## Kinase target engagement by 10 µM midostaurin in human MV4-11 cells, measured by XO44 probe competition

MV4-11 acute monocytic leukemia cells, which carry a FLT3 internal tandem duplication, were exposed to a high concentration of the multi-kinase inhibitor midostaurin. They were then labelled with XO44, a covalent probe for the conserved lysine in kinase ATP pockets, and labelled proteins were enriched with biotin-streptavidin and measured by mass spectrometry. Kinases bound by the drug are protected from the probe and so appear lower.

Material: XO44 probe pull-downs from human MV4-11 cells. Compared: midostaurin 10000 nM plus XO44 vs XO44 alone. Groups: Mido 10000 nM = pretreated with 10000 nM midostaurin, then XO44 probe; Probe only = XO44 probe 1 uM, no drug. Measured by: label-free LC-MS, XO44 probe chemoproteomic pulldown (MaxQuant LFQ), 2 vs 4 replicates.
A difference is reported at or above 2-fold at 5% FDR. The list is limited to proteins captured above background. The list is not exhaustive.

Of 208 proteins compared, 1 was higher and 7 lower in “Mido 10000 nM” than in “Probe only”.

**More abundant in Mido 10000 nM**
gene	protein	fold
STK35	Serine/threonine-protein kinase 35	2×

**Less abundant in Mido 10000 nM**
gene	protein_name	fold
MARK2	Serine/threonine-protein kinase MARK2	62×
AURKB	Aurora kinase B	8.7×
CAMK2D	Calcium/calmodulin-dependent protein kinase type II subunit delta	5.8×
STK3	Serine/threonine-protein kinase 3	3.7×
AURKA	Aurora kinase A	3.3×
MAP3K7	Mitogen-activated protein kinase kinase kinase 7	3.1×
STK4	Serine/threonine-protein kinase 4	2.8×

Competed kinases include MARK2 (strongest), Aurora B and A, CaMKII delta, STK3, STK4 and MAP3K7. At this dose they largely match those seen at 1 µM, suggesting engagement near saturation. The modest increase for STK35 is not expected from competition and may be noise.